# Large ribosomal subunit protein bL19m (MRPL19) in Bos taurus

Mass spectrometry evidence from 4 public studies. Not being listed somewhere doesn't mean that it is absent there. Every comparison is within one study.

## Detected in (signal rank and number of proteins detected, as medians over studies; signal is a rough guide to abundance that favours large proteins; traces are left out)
MDBK cells (Bos taurus with Caprine alphaherpesvirus 1): no. 1500 of 3100 (1 study)
MDBK cells: no. 1600 of 3100 (1 study)
kidney: no. 2200 of 5200 (1 study)
myoblasts: no. 2300 of 4800 (1 study)

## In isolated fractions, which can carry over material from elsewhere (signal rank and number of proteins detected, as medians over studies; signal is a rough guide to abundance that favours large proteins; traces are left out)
heart, mitochondria: no. 690 of 3500 (1 study)